## Indole glucosinolate O-methyltransferase 4 (IGMT4) in Arabidopsis thaliana

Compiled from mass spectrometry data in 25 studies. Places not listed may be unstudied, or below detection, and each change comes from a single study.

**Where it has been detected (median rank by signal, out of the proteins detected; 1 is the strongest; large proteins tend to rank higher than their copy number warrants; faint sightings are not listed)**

- leaf epidermis; no. 660 of 3700 (1 study)
- leaf epidermis (Arabidopsis thaliana with Fusarium graminearum); no. 820 of 3600 (1 study)
- seedling; no. 1500 of 5000 (10 studies, middle half 1300 to 2100)
- root; no. 2200 of 5700 (4 studies, 350 to 4500)
- seedling (Arabidopsis thaliana with Actinacidiphila cocklensis); no. 1500 of 2400 (1 study)
- seedling (Arabidopsis thaliana with Actinacidiphila bryophytorum); no. 1500 of 2400 (1 study)
- whole plant; no. 2200 of 4600 (4 studies, 1100 to 4700)
- rosette; no. 2200 of 4600 (2 studies, 2100 to 2400)
- shoot; no. 2400 of 5200 (4 studies, 1500 to 2900)

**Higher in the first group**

- 24 h white light vs 0 h (etiolated) [whole seedlings of Arabidopsis thaliana Col-0 grown 3 days in the dark]: 2.5-fold (n=3)
- 48 h white light vs 0 h (etiolated) [whole seedlings of Arabidopsis thaliana Col-0 grown 3 days in the dark]: 4.8-fold (n=3)
- 72 h white light vs 0 h (etiolated) [whole seedlings of Arabidopsis thaliana Col-0 grown 3 days in the dark]: 5.5-fold (n=3)
- 96 h white light vs 0 h (etiolated) [whole seedlings of Arabidopsis thaliana Col-0 grown 3 days in the dark]: 6.1-fold (n=3)
- snap33-1 mutant vs wild type [12-day-old Arabidopsis thaliana seedlings]: 2.6-fold (n=3)
- lincomycin vs untreated, in Col-0 [6-day-old Arabidopsis thaliana Col-0 seedlings]: 2.1-fold (n=3)
- lincomycin vs untreated, in gun1-102 mutant [6-day-old Arabidopsis thaliana gun1-102 mutant seedlings]: 2.1-fold (n=3)
- var1-1 mutant vs wild type, under cold stress at 12 °C [whole Arabidopsis thaliana plants]: 1.7-fold (n=3)
- proUBQ10::sfGFP-MfnG (OMY-producing) vs wild type [shoots of 14-day-old Arabidopsis thaliana seedlings grown on MS Gelzan plates]: 3.9-fold (n=3)
- nitrogen starvation vs control with nitrogen, in atg5 knockout [Arabidopsis thaliana plants]: 1.6-fold (n=4)

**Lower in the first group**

- G. diazotrophicus PAL5 volatiles (21 days) vs no volatiles [roots of Arabidopsis thaliana seedlings]: 2-fold (n=3)
- 10 mM KNO3 vs 1 mM KNO3, in nlp7 mutant [roots of 11-day-old Arabidopsis thaliana seedlings]: 3.8-fold (n=4)
- 10 mM KNO3 vs 1 mM KNO3, in anac mutant [roots of 11-day-old Arabidopsis thaliana seedlings]: 9.4-fold (n=3)
- carbon starvation vs control with carbon [Arabidopsis thaliana Col-0 plants]: 3.4-fold (n=4)
- carbon starvation vs control with carbon, in atg7 knockout [Arabidopsis thaliana plants]: 2-fold (n=4)
- carbon starvation vs control with carbon, in atg8 nine-gene mutant [Arabidopsis thaliana plants]: 1.9-fold (n=4)